SCO7525 Oxidoreductase, Streptomyces coelicolor

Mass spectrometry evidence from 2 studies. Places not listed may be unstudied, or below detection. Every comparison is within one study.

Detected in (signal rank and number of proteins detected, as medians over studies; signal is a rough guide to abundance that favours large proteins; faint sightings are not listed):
cultured cells	#1100 of 2000 (2 studies, 970 to 1200)

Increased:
strain 2H1A vs wild type [Streptomyces coelicolor colonies grown on SFM agar]: 2x (n=3)
strain 9H1B vs wild type [Streptomyces coelicolor colonies grown on SFM agar]: 1.8x (n=3)